== TG 18:2_22:4_22:5 ==

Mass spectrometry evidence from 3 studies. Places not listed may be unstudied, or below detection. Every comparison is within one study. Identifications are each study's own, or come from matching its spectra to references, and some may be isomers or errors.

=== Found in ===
- U2OS cells (Homo sapiens) — 1 study
- adrenal gland (Mus musculus) — 1 study

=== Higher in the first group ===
- human U2OS osteosarcoma cells expressing Dmr-PERK; dimerizer (8 h) vs untreated: 2.2x (n=3)
- human U2OS osteosarcoma cells expressing Dmr-PERK; dimerizer (24 h) vs untreated: 4.1x (n=3)

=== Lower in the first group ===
- plasma of wild male Mozambique tilapia; pansteatitis-affected vs healthy, in males: 1.5x (n=13)